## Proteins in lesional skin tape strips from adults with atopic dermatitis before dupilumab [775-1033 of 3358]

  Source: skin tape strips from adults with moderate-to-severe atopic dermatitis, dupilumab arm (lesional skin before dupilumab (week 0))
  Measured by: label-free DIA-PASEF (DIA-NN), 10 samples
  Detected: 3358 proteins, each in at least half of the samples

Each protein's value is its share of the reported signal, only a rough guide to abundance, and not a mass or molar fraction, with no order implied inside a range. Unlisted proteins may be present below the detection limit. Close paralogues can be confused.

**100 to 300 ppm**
{"gene": "ACOX1", "description": "Peroxisomal acyl-coenzyme A oxidase 1"}
{"gene": "ARSF", "description": "Arylsulfatase F"}
{"gene": "CCAR2", "description": "Cell cycle and apoptosis regulator protein 2"}
{"gene": "CCT6A", "description": "T-complex protein 1 subunit zeta"}
{"gene": "CCT7", "description": "T-complex protein 1 subunit eta"}
{"gene": "CD59", "description": "CD59 glycoprotein"}
{"gene": "CTNNA1", "description": "Catenin alpha-1"}
{"gene": "CYB5R2", "description": "NADH-cytochrome b5 reductase 2"}
{"gene": "EIF2S1", "description": "Eukaryotic translation initiation factor 2 subunit 1"}
{"gene": "EIF4G1", "description": "Eukaryotic translation initiation factor 4 gamma 1"}
{"gene": "HTATIP2", "description": "Protein HTATIP2"}
{"gene": "IAH1", "description": "Isoamyl acetate-hydrolyzing esterase 1 homolog"}
{"gene": "KARS1", "description": "Lysine--tRNA ligase"}
{"gene": "METAP2", "description": "Methionine aminopeptidase 2"}
{"gene": "NAXE", "description": "NAD(P)H-hydrate epimerase"}
{"gene": "PDLIM2", "description": "PDZ and LIM domain protein 2"}
{"gene": "PREP", "description": "Prolyl endopeptidase"}
{"gene": "PTPRE", "description": "Receptor-type tyrosine-protein phosphatase epsilon"}
{"gene": "RPL8", "description": "Large ribosomal subunit protein uL2"}
{"gene": "RPL9", "description": "Large ribosomal subunit protein uL6"}
{"gene": "SEPTIN8", "description": "Septin-8"}
{"gene": "SFPQ", "description": "Splicing factor, proline- and glutamine-rich"}
{"gene": "SIAE", "description": "Sialate O-acetylesterase"}
{"gene": "SND1", "description": "Staphylococcal nuclease domain-containing protein 1"}
{"gene": "TJP2", "description": "Tight junction protein 2"}
{"gene": "TPD52", "description": "Tumor protein D52"}
{"gene": "TPD52L2", "description": "Tumor protein D54"}
{"gene": "TUFT1", "description": "Tuftelin"}
{"gene": "YWHAG", "description": "14-3-3 protein gamma"}

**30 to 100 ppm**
{"gene name": "A1BG", "protein": "Alpha-1B-glycoprotein"}
{"gene name": "ABCF1", "protein": "ATP-binding cassette sub-family F member 1"}
{"gene name": "ACAT2", "protein": "Acetyl-CoA acetyltransferase, cytosolic"}
{"gene name": "ACOT7", "protein": "Cytosolic acyl coenzyme A thioester hydrolase"}
{"gene name": "ACP1", "protein": "Low molecular weight phosphotyrosine protein phosphatase"}
{"gene name": "AIMP2", "protein": "Aminoacyl tRNA synthase complex-interacting multifunctional protein 2"}
{"gene name": "AK1", "protein": "Adenylate kinase isoenzyme 1"}
{"gene name": "AK3", "protein": "GTP:AMP phosphotransferase AK3, mitochondrial"}
{"gene name": "AKR1B10", "protein": "Aldo-keto reductase family 1 member B10"}
{"gene name": "ALDOC", "protein": "Fructose-bisphosphate aldolase C"}
{"gene name": "ALOX15B", "protein": "Polyunsaturated fatty acid lipoxygenase ALOX15B"}
{"gene name": "ANXA6", "protein": "Annexin A6"}
{"gene name": "AP1B1", "protein": "AP-1 complex subunit beta-1"}
{"gene name": "AP1G1", "protein": "AP-1 complex subunit gamma-1"}
{"gene name": "APCS", "protein": "Serum amyloid P-component"}
{"gene name": "APPL2", "protein": "DCC-interacting protein 13-beta"}
{"gene name": "ARCN1", "protein": "Coatomer subunit delta"}
{"gene name": "ARF4", "protein": "ADP-ribosylation factor 4"}
{"gene name": "ARHGAP1", "protein": "Rho GTPase-activating protein 1"}
{"gene name": "ARL5B", "protein": "ADP-ribosylation factor-like protein 5B"}
{"gene name": "ARPC1B", "protein": "Actin-related protein 2/3 complex subunit 1B"}
{"gene name": "ATL3", "protein": "Atlastin-3"}
{"gene name": "ATP5ME", "protein": "ATP synthase F(0) complex subunit e, mitochondrial"}
{"gene name": "ATP5PB", "protein": "ATP synthase peripheral stalk subunit b, mitochondrial"}
{"gene name": "ATP6AP2", "protein": "Renin receptor"}
{"gene name": "ATP6V1E1", "protein": "V-type proton ATPase subunit E 1"}
{"gene name": "AZU1", "protein": "Azurocidin"}
{"gene name": "BRK1", "protein": "Protein BRICK1"}
{"gene name": "BTF3L4", "protein": "Transcription factor BTF3 homolog 4"}
{"gene name": "C1QC", "protein": "Complement C1q subcomponent subunit C"}
{"gene name": "C4B", "protein": "Complement C4-B"}
{"gene name": "C9", "protein": "Complement component C9"}
{"gene name": "CAB39", "protein": "Calcium-binding protein 39"}
{"gene name": "CCT2", "protein": "T-complex protein 1 subunit beta"}
{"gene name": "CD55", "protein": "Complement decay-accelerating factor"}
{"gene name": "CD5L", "protein": "CD5 antigen-like"}
{"gene name": "CDC37", "protein": "Hsp90 co-chaperone Cdc37"}
{"gene name": "CDH1", "protein": "Cadherin-1"}
{"gene name": "CLN5", "protein": "Bis(monoacylglycero)phosphate synthase CLN5"}
{"gene name": "CLTB", "protein": "Clathrin light chain B"}
{"gene name": "CNDP2", "protein": "Cytosolic non-specific dipeptidase"}
{"gene name": "CNP", "protein": "2',3'-cyclic-nucleotide 3'-phosphodiesterase"}
{"gene name": "COX5B", "protein": "Cytochrome c oxidase subunit 5B, mitochondrial"}
{"gene name": "CPE", "protein": "Carboxypeptidase E"}
{"gene name": "CPNE1", "protein": "Copine-1"}
{"gene name": "CPVL", "protein": "Probable serine carboxypeptidase CPVL"}
{"gene name": "CRYZ", "protein": "Quinone oxidoreductase"}
{"gene name": "CSE1L", "protein": "Exportin-2"}
{"gene name": "CSNK2B", "protein": "Casein kinase II subunit beta"}
{"gene name": "CST3", "protein": "Cystatin-C"}
{"gene name": "CTNNBIP1", "protein": "Beta-catenin-interacting protein 1"}
{"gene name": "CUL3", "protein": "Cullin-3"}
{"gene name": "CYB5R3", "protein": "NADH-cytochrome b5 reductase 3"}
{"gene name": "CYFIP1", "protein": "Cytoplasmic FMR1-interacting protein 1"}
{"gene name": "CYP4F22", "protein": "Ultra-long-chain fatty acid omega-hydroxylase"}
{"gene name": "DDI2", "protein": "Protein DDI1 homolog 2"}
{"gene name": "DDX19A", "protein": "ATP-dependent RNA helicase DDX19A"}
{"gene name": "DDX5", "protein": "Probable ATP-dependent RNA helicase DDX5"}
{"gene name": "DHCR24", "protein": "Delta(24)-sterol reductase"}
{"gene name": "DHRS9", "protein": "Dehydrogenase/reductase SDR family member 9"}
{"gene name": "DNAJB6", "protein": "DnaJ homolog subfamily B member 6"}
{"gene name": "DNASE1L2", "protein": "Deoxyribonuclease-1-like 2"}
{"gene name": "DPP3", "protein": "Dipeptidyl peptidase 3"}
{"gene name": "DYNC1LI1", "protein": "Cytoplasmic dynein 1 light intermediate chain 1"}
{"gene name": "EFCAB5", "protein": "EF-hand calcium-binding domain-containing protein 5"}
{"gene name": "EHD4", "protein": "EH domain-containing protein 4"}
{"gene name": "EIF3A", "protein": "Eukaryotic translation initiation factor 3 subunit A"}
{"gene name": "EIF3E", "protein": "Eukaryotic translation initiation factor 3 subunit E"}
{"gene name": "EIF3H", "protein": "Eukaryotic translation initiation factor 3 subunit H"}
{"gene name": "EIF3K", "protein": "Eukaryotic translation initiation factor 3 subunit K"}
{"gene name": "EIF4E", "protein": "Eukaryotic translation initiation factor 4E"}
{"gene name": "EMC3", "protein": "ER membrane protein complex subunit 3"}
{"gene name": "EML2", "protein": "Echinoderm microtubule-associated protein-like 2"}
{"gene name": "EML4", "protein": "Echinoderm microtubule-associated protein-like 4"}
{"gene name": "EPRS1", "protein": "Bifunctional glutamate/proline--tRNA ligase"}
{"gene name": "EPS8L2", "protein": "Epidermal growth factor receptor kinase substrate 8-like protein 2"}
{"gene name": "ERG28", "protein": "Ergosterol biosynthetic protein 28 homolog"}
{"gene name": "ERLIN1", "protein": "Erlin-1"}
{"gene name": "ERMP1", "protein": "Endoplasmic reticulum metallopeptidase 1"}
{"gene name": "ESD", "protein": "S-formylglutathione hydrolase"}
{"gene name": "ESYT3", "protein": "Extended synaptotagmin-3"}
{"gene name": "EXOC4", "protein": "Exocyst complex component 4"}
{"gene name": "FAM83H", "protein": "Protein FAM83H"}
{"gene name": "FCHSD1", "protein": "F-BAR and double SH3 domains protein 1"}
{"gene name": "FKBP1A", "protein": "Peptidyl-prolyl cis-trans isomerase FKBP1A"}
{"gene name": "FKBP4", "protein": "Peptidyl-prolyl cis-trans isomerase FKBP4"}
{"gene name": "GALK1", "protein": "Galactokinase"}
{"gene name": "GAN", "protein": "Gigaxonin"}
{"gene name": "GBA2", "protein": "Non-lysosomal glucosylceramidase"}
{"gene name": "GCN1", "protein": "Stalled ribosome sensor GCN1"}
{"gene name": "GDI1", "protein": "Rab GDP dissociation inhibitor alpha"}
{"gene name": "GNAI2", "protein": "Guanine nucleotide-binding protein G(i) subunit alpha-2"}
{"gene name": "GNPDA1", "protein": "Glucosamine-6-phosphate deaminase 1"}
{"gene name": "GNS", "protein": "N-acetylglucosamine-6-sulfatase"}
{"gene name": "GUSB", "protein": "Beta-glucuronidase"}
{"gene name": "HADHA", "protein": "Trifunctional enzyme subunit alpha, mitochondrial"}
{"gene name": "HADHB", "protein": "Trifunctional enzyme subunit beta, mitochondrial"}
{"gene name": "HEBP2", "protein": "Heme-binding protein 2"}
{"gene name": "HEPHL1", "protein": "Ferroxidase HEPHL1"}
{"gene name": "HEXA", "protein": "Beta-hexosaminidase subunit alpha"}
{"gene name": "HK1", "protein": "Hexokinase-1"}
{"gene name": "HMGCS1", "protein": "Hydroxymethylglutaryl-CoA synthase, cytoplasmic"}
{"gene name": "HNRNPD", "protein": "Heterogeneous nuclear ribonucleoprotein D0"}
{"gene name": "HNRNPUL2", "protein": "Heterogeneous nuclear ribonucleoprotein U-like protein 2"}
{"gene name": "HPRT1", "protein": "Hypoxanthine-guanine phosphoribosyltransferase"}
{"gene name": "HPSE", "protein": "Heparanase"}
{"gene name": "HRAS", "protein": "GTPase HRas"}
{"gene name": "HSPD1", "protein": "60 kDa heat shock protein, mitochondrial"}
{"gene name": "IDS", "protein": "Iduronate 2-sulfatase"}
{"gene name": "IGHV3-72", "protein": "Immunoglobulin heavy variable 3-72"}
{"gene name": "ILF3", "protein": "Interleukin enhancer-binding factor 3"}
{"gene name": "ITGB2", "protein": "Integrin beta-2"}
{"gene name": "KDM1A", "protein": "Lysine-specific histone demethylase 1A"}
{"gene name": "KIF5B", "protein": "Kinesin-1 heavy chain"}
{"gene name": "KPNB1", "protein": "Importin subunit beta-1"}
{"gene name": "KRT4", "protein": "Keratin, type II cytoskeletal 4"}
{"gene name": "LHPP", "protein": "Phospholysine phosphohistidine inorganic pyrophosphate phosphatase"}
{"gene name": "LIPN", "protein": "Lipase member N"}
{"gene name": "LMAN2", "protein": "Vesicular integral-membrane protein VIP36"}
{"gene name": "LMNB1", "protein": "Lamin-B1"}
{"gene name": "LRRC59", "protein": "Leucine-rich repeat-containing protein 59"}
{"gene name": "MAB21L4", "protein": "Protein mab-21-like 4"}
{"gene name": "MACROH2A1", "protein": "Core histone macro-H2A.1"}
{"gene name": "MAP4", "protein": "Microtubule-associated protein 4"}
{"gene name": "MCTS1", "protein": "Malignant T-cell-amplified sequence 1"}
{"gene name": "MELTF", "protein": "Melanotransferrin"}
{"gene name": "MTAP", "protein": "S-methyl-5'-thioadenosine phosphorylase"}
{"gene name": "MTHFD1", "protein": "C-1-tetrahydrofolate synthase, cytoplasmic"}
{"gene name": "MX1", "protein": "Interferon-induced GTP-binding protein Mx1"}
{"gene name": "MYDGF", "protein": "Myeloid-derived growth factor"}
{"gene name": "MYG1", "protein": "MYG1 exonuclease"}
{"gene name": "MYL3", "protein": "Myosin light chain 3"}
{"gene name": "MYO1E", "protein": "Unconventional myosin-Ie"}
{"gene name": "MYO6", "protein": "Unconventional myosin-VI"}
{"gene name": "NAAA", "protein": "N-acylethanolamine-hydrolyzing acid amidase"}
{"gene name": "NAP1L4", "protein": "Nucleosome assembly protein 1-like 4"}
{"gene name": "NAPRT", "protein": "Nicotinate phosphoribosyltransferase"}
{"gene name": "NIBAN2", "protein": "Protein Niban 2"}
{"gene name": "NIT1", "protein": "Deaminated glutathione amidase"}
{"gene name": "NRDC", "protein": "Nardilysin"}
{"gene name": "NSDHL", "protein": "Sterol-4-alpha-carboxylate 3-dehydrogenase, decarboxylating"}
{"gene name": "NSF", "protein": "Vesicle-fusing ATPase"}
{"gene name": "NSFL1C", "protein": "NSFL1 cofactor p47"}
{"gene name": "NT5C3A", "protein": "Cytosolic 5'-nucleotidase 3A"}
{"gene name": "OLA1", "protein": "Obg-like ATPase 1"}
{"gene name": "PCMT1", "protein": "Protein-L-isoaspartate(D-aspartate) O-methyltransferase"}
{"gene name": "PDCD6", "protein": "Programmed cell death protein 6"}
{"gene name": "PEPD", "protein": "Xaa-Pro dipeptidase"}
{"gene name": "PEX11B", "protein": "Peroxisomal membrane protein 11B"}
{"gene name": "PFKP", "protein": "ATP-dependent 6-phosphofructokinase, platelet type"}
{"gene name": "PGAM1", "protein": "Phosphoglycerate mutase 1"}
{"gene name": "PLBD2", "protein": "Putative phospholipase B-like 2"}
{"gene name": "PLCD1", "protein": "1-phosphatidylinositol 4,5-bisphosphate phosphodiesterase delta-1"}
{"gene name": "PON1", "protein": "Serum paraoxonase/arylesterase 1"}
{"gene name": "POR", "protein": "NADPH--cytochrome P450 reductase"}
{"gene name": "PPP1CB", "protein": "Serine/threonine-protein phosphatase PP1-beta catalytic subunit"}
{"gene name": "PPP1R13L", "protein": "RelA-associated inhibitor"}
{"gene name": "PPP2R2A", "protein": "Serine/threonine-protein phosphatase 2A 55 kDa regulatory subunit B alpha isoform"}
{"gene name": "PRDX4", "protein": "Peroxiredoxin-4"}
{"gene name": "PRDX5", "protein": "Peroxiredoxin-5, mitochondrial"}
{"gene name": "PRKCSH", "protein": "Glucosidase 2 subunit beta"}
{"gene name": "PROS1", "protein": "Vitamin K-dependent protein S"}
{"gene name": "PRSS27", "protein": "Serine protease 27"}
{"gene name": "PSMB9", "protein": "Proteasome subunit beta type-9"}
{"gene name": "PSMC1", "protein": "26S proteasome regulatory subunit 4"}
{"gene name": "PSMD11", "protein": "26S proteasome non-ATPase regulatory subunit 11"}
{"gene name": "PSMD12", "protein": "26S proteasome non-ATPase regulatory subunit 12"}
{"gene name": "PSMD2", "protein": "26S proteasome non-ATPase regulatory subunit 2"}
{"gene name": "PSMD5", "protein": "26S proteasome non-ATPase regulatory subunit 5"}
{"gene name": "PSMD8", "protein": "26S proteasome non-ATPase regulatory subunit 8"}
{"gene name": "PYGB", "protein": "Glycogen phosphorylase, brain form"}
{"gene name": "QARS1", "protein": "Glutamine--tRNA ligase"}
{"gene name": "RAB27B", "protein": "Ras-related protein Rab-27B"}
{"gene name": "RAB3D", "protein": "Ras-related protein Rab-3D"}
{"gene name": "RASAL1", "protein": "RasGAP-activating-like protein 1"}
{"gene name": "RBBP4", "protein": "Histone-binding protein RBBP4"}
{"gene name": "REXO2", "protein": "Oligoribonuclease, mitochondrial"}
{"gene name": "RIGI", "protein": "Antiviral innate immune response receptor RIG-I"}
{"gene name": "RNF39", "protein": "RING finger protein 39"}
{"gene name": "RNPEP", "protein": "Aminopeptidase B"}
{"gene name": "RPL10A", "protein": "Large ribosomal subunit protein uL1"}
{"gene name": "RPL15", "protein": "Large ribosomal subunit protein eL15"}
{"gene name": "RPL17", "protein": "Large ribosomal subunit protein uL22"}
{"gene name": "RPL26", "protein": "Large ribosomal subunit protein uL24"}
{"gene name": "RPL35", "protein": "Large ribosomal subunit protein uL29"}
{"gene name": "RPS10", "protein": "Small ribosomal subunit protein eS10"}
{"gene name": "RPS19", "protein": "Small ribosomal subunit protein eS19"}
{"gene name": "RPS27", "protein": "Small ribosomal subunit protein eS27"}
{"gene name": "RTCB", "protein": "RNA-splicing ligase RtcB homolog"}
{"gene name": "SCRN2", "protein": "Secernin-2"}
{"gene name": "SEC61A1", "protein": "Protein transport protein Sec61 subunit alpha isoform 1"}
{"gene name": "SEPTIN7", "protein": "Septin-7"}
{"gene name": "SERPINA6", "protein": "Corticosteroid-binding globulin"}
{"gene name": "SERPINF2", "protein": "Alpha-2-antiplasmin"}
{"gene name": "SH3BGRL", "protein": "Adapter SH3BGRL"}
{"gene name": "SMC1A", "protein": "Structural maintenance of chromosomes protein 1A"}
{"gene name": "SMPD1", "protein": "Sphingomyelin phosphodiesterase"}
{"gene name": "SMPD4", "protein": "Sphingomyelin phosphodiesterase 4"}
{"gene name": "SNRPD1", "protein": "Small nuclear ribonucleoprotein Sm D1"}
{"gene name": "SNX1", "protein": "Sorting nexin-1"}
{"gene name": "SQOR", "protein": "Sulfide:quinone oxidoreductase, mitochondrial"}
{"gene name": "SRSF5", "protein": "Serine/arginine-rich splicing factor 5"}
{"gene name": "STARD10", "protein": "START domain-containing protein 10"}
{"gene name": "STAT1", "protein": "Signal transducer and activator of transcription 1-alpha/beta"}
{"gene name": "STRAP", "protein": "Serine-threonine kinase receptor-associated protein"}
{"gene name": "STT3A", "protein": "Dolichyl-diphosphooligosaccharide--protein glycosyltransferase subunit STT3A"}
{"gene name": "SYNGR1", "protein": "Synaptogyrin-1"}
{"gene name": "TAP1", "protein": "Antigen peptide transporter 1"}
{"gene name": "TARS1", "protein": "Threonine--tRNA ligase 1, cytoplasmic"}
{"gene name": "THEM5", "protein": "Acyl-coenzyme A thioesterase THEM5"}
{"gene name": "TINCR", "protein": "Ubiquitin domain-containing protein TINCR"}
{"gene name": "TM7SF2", "protein": "Delta(14)-sterol reductase TM7SF2"}
{"gene name": "TM9SF2", "protein": "Transmembrane 9 superfamily member 2"}
{"gene name": "TMCO1", "protein": "Calcium load-activated calcium channel"}
{"gene name": "TMEM167A", "protein": "Protein kish-A"}
{"gene name": "TPP1", "protein": "Tripeptidyl-peptidase 1"}
{"gene name": "TPRG1", "protein": "Tumor protein p63-regulated gene 1 protein"}
{"gene name": "TRIM25", "protein": "E3 ubiquitin/ISG15 ligase TRIM25"}
{"gene name": "TSN", "protein": "Translin"}
{"gene name": "TSPO", "protein": "Translocator protein"}
{"gene name": "TWF1", "protein": "Twinfilin-1"}
{"gene name": "UBE2N", "protein": "Ubiquitin-conjugating enzyme E2 N"}
{"gene name": "UFC1", "protein": "Ubiquitin-fold modifier-conjugating enzyme 1"}
{"gene name": "UQCRC1", "protein": "Cytochrome b-c1 complex subunit 1, mitochondrial"}
{"gene name": "USO1", "protein": "General vesicular transport factor p115"}
{"gene name": "VARS1", "protein": "Valine--tRNA ligase"}
{"gene name": "VKORC1", "protein": "Vitamin K epoxide reductase complex subunit 1"}
{"gene name": "VPS18", "protein": "Vacuolar protein sorting-associated protein 18 homolog"}
{"gene name": "WDR75", "protein": "WD repeat-containing protein 75"}
{"gene name": "WDR91", "protein": "WD repeat-containing protein 91"}